# Nkapd1 (NKAP domain containing 1) in Rattus norvegicus [B1WC13]

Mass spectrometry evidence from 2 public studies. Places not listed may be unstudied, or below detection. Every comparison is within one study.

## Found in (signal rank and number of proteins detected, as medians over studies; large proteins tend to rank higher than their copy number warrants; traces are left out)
  INS-1E cells  rank 5300 of 10000 (1 study)
  heart primordium  rank 4500 of 7200 (1 study)
  primitive heart tube  rank 4900 of 7100 (1 study)

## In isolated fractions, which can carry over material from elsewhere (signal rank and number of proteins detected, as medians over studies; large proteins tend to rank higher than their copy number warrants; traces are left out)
  INS-1E cells, nucleus  rank 1800 of 9300 (1 study)

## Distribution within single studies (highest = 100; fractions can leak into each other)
  fractions of INS-1E cells: nucleus 100, membranes 23, whole 13

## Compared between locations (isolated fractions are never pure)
  Rattus norvegicus INS-1E cells | nucleus vs total lysate | 7.1x higher (n=3)